# PE 20:0_18:2

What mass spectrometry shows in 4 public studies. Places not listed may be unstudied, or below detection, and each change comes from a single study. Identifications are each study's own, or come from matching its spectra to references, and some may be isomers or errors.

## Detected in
* liver (Mus musculus) — 3 studies
* aerial parts (Arabidopsis thaliana) — 1 study
* shoot (Arabidopsis thaliana) — 1 study
* head (Drosophila melanogaster) — 1 study
* aerial parts (Oryza sativa) — 1 study
* aerial parts (Solanum melongena) — 1 study